LOC542932 – ATP synthase subunit O mitochondrial, Triticum aestivum

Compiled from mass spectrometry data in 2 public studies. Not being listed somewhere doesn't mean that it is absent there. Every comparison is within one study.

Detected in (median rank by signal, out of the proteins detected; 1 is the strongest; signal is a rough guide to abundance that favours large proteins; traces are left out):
root; no. 1000 of 6100 (1 study)
leaf; no. 2200 of 4100 (1 study)

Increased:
leaves of hydroponically grown wheat seedlings (cultivar Leningradskaya 6); drought (20% PEG-6000, 8 days) vs control: 1.5x (n=3)